## snap91b Synaptosome-associated protein 91b in Danio rerio

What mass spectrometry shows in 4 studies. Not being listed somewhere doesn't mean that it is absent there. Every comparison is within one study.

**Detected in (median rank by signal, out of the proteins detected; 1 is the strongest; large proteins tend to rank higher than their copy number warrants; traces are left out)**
- eye [rank 220 of 2700 (1 study)]
- telencephalon [rank 150 of 700 (1 study)]
- tectum and habenula [rank 170 of 720 (1 study)]
- medulla oblongata [rank 180 of 580 (1 study)]
- larval trunk [rank 2900 of 5700 (1 study)]

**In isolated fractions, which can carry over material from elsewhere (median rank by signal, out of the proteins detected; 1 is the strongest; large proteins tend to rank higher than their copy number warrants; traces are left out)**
- retina photoreceptors, outer segments [rank 150 of 1000 (1 study)]

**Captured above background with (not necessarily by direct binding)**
- BONCAT (DBCO-agarose click) pull-downs from whole zebrafish larvae; AHA-labeled (4 mM, 48 h) vs unlabeled control: 3.3-fold (n=3)